== FBXL17 – F-box/LRR-repeat protein 17, Homo sapiens ==

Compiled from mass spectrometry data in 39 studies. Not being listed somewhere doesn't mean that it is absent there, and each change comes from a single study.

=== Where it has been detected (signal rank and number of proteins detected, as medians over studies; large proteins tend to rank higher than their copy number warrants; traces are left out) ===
Burkitt lymphoma tumor [no. 230 of 4900 (1 study)]
dentate gyrus [no. 2700 of 4900 (1 study)]
iPSC-derived dopaminergic neurons [no. 4100 of 8800 (1 study)]
LNCaP cells [no. 4800 of 8800 (1 study)]
MCF7 cells [no. 4500 of 7000 (2 studies, 3700 to 5300)]
SW1463 cells [no. 5200 of 8600 (1 study)]
Merkel cell carcinoma xenograft tumor (Homo sapiens with Mus musculus) [no. 5900 of 11000 (1 study)]
prefrontal cortex [no. 5300 of 8500 (1 study)]
MDA-MB-468 cells [no. 6000 of 11000 (1 study)]
SNU-C5 cells [no. 5200 of 8000 (1 study)]
SNU-C5 cells (Homo sapiens with Escherichia coli) [no. 5700 of 9100 (1 study)]
MDA-MB-231 cells [no. 5600 of 8600 (2 studies, 5100 to 6100)]
MIA PaCa-2 cells [no. 5800 of 8600 (1 study)]
NCI-H929 cells [no. 5800 of 8500 (1 study)]
PANC-1 cells [no. 5900 of 8600 (1 study)]
LS180 cells [no. 6700 of 11000 (1 study)]
lymphoma cell lines [no. 6300 of 9100 (1 study)]
1321N1 cells [no. 7400 of 11000 (1 study)]
SK-MEL-28 cells [no. 7400 of 11000 (1 study)]

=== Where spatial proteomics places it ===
nucleus [NCI-H1568 cells, NCI-H1975 cells, NCI-H2009 cells]
cytosol, including cytoskeleton [HCC827 cells, NCI-H322 cells]

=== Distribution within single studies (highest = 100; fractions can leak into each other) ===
MCF7 cells 100, HCC70 cells 75, LCC2 cells 63, SK-BR-3 cells 62, down to HCC1187 cells 46
MCF7 cells 100, T47D cells 76, BT-20 cells 61, HCC1419 cells 57, down to MDA-MB-157 cells 44
COG-LL-402h cells 100, MN-60 cells 82, COG-LL-319h cells 79, MHH-CALL-3 cells 76, down to PEER cells 32

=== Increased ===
H9 human embryonic stem cells differentiating into induced neurons by NGN2 induction | day 1 vs day 0 of neuronal differentiation | 1.7x (n=2)
H9 human embryonic stem cells differentiating into induced neurons by NGN2 induction | day 2 vs day 0 of neuronal differentiation | 2.9x (n=2)
H9 human embryonic stem cells differentiating into induced neurons by NGN2 induction | day 4 vs day 0 of neuronal differentiation | 5.3x (n=2)
H9 human embryonic stem cells differentiating into induced neurons by NGN2 induction | day 6 vs day 0 of neuronal differentiation | 6.2x (n=2); this study has 3 more such comparisons
human induced pluripotent stem cells differentiated into keratinocytes in culture | day 17 of differentiation vs day 0 | quantified only in Day 17 (n=5)
immortalized human KM155C25 skeletal muscle satellite cells | differentiation day 3 (72 h) vs proliferating myoblasts (day -1) | 1.3x (n=3)
human MOLM-14 acute myeloid leukemia cells | 100 nM crenolanib vs DMSO control | 1.3x (n=3)
human OCI-Ly8 diffuse large B cell lymphoma cells | EZH2 inhibitor vs DMSO | 1.6x (n=4)
human ReNcell neural stem cells differentiated into neurons | day 3 vs day 0 of neuronal induction, 2D culture | 1.4x (n=2)
human ReNcell neural stem cells differentiated into neurons | day 8 vs day 0 of neuronal induction, 2D culture | 1.9x (n=2)
human ReNcell neural stem cells differentiated into neurons | day 18 vs day 0 of neuronal induction, 2D culture | 1.8x (n=2)
human ReNcell neural stem cells differentiated into neurons | day 8 vs day 0 of neuronal induction, 3D culture | 1.7x (n=2)
human ReNcell neural stem cells differentiated into neurons | day 18 vs day 0 of neuronal induction, 3D culture | 1.9x (n=2)
human SU-DHL-6 diffuse large B cell lymphoma cells | DOT1L inhibitor plus EZH2 inhibitor vs DMSO | 2.2x (n=4)

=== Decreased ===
primary B cells isolated from human peripheral blood and cultured | EBV infection (4 days) vs uninfected | 2.1x (n=3)
primary B cells isolated from human peripheral blood and cultured | EBV infection (7 days) vs uninfected | 1.9x (n=3)
primary B cells isolated from human peripheral blood and cultured | EBV infection (14 days) vs uninfected | 1.6x (n=3)
primary B cells isolated from human peripheral blood and cultured | EBV infection (28 days) vs uninfected | 2.1x (n=3)
human induced pluripotent stem cells 201B7 vs human dermal fibroblasts HDF1388 in culture | iPSC 201B7 vs parental dermal fibroblasts | quantified only in Fibroblasts (n=3)
human LNCaP cells grown in charcoal-stripped serum medium | 10 nM R1881 vs ethanol vehicle | 1.9x (n=3)
human MOLM-14 acute myeloid leukemia cells | crenolanib plus HPI-1 combination vs DMSO control | 1.5x (n=3)
human PaTu-8902 pancreatic cancer cells | 500 nM brequinar (7 days) vs DMSO | 1.3x (n=3)
human PC3 cells | compound T (48 h) vs DMSO | 1.6x (n=3)
patient-derived organoids from metastatic prostate cancer (line B110L) | olaparib plus abiraterone vs olaparib alone (24 h) | 4.5x (n=2)
in vitro differentiated human SGBS adipocytes | 10 µM TBBPA vs DMSO (8 days) | 1.6x (n=4)
human SW1222 colorectal cancer cells | acidic pH 6.4 vs pH 7.4, both in hypoxia | 2.7x (n=3)
human SW620 colorectal adenocarcinoma cells vs human SW480 colorectal adenocarcinoma cells | SW620 vs SW480 cells | 1.4x (n=3)
human U2OS cells | EL133 vs DMSO | 2.3x (n=4)
human U2OS cells | EL133 vs Bardoxolone | 1.9x (n=4)
human UM-Chor1 chordoma cells expressing Cas9 | TBXT-inhibiting DARPin D4 vs control DARPin E3_5, both with non-targeting sgRNA | quantified only in control (n=3)

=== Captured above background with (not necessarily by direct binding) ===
Strep-Tactin pull-downs from human HEK293T cell lysate | ubiquitin pull-down vs empty beads | quantified only in ubiquitin (n=3)

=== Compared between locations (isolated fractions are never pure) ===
Homo sapiens CD4+ T cells | membrane/organelle fraction vs cytosol, resting cells | 2.2x lower (n=3)

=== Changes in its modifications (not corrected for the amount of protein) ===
K211 acetylation (Q9UF56): human HAP1 cells | MS-275 (3 µM, 24 h) vs untreated | 1.7x higher (n=3)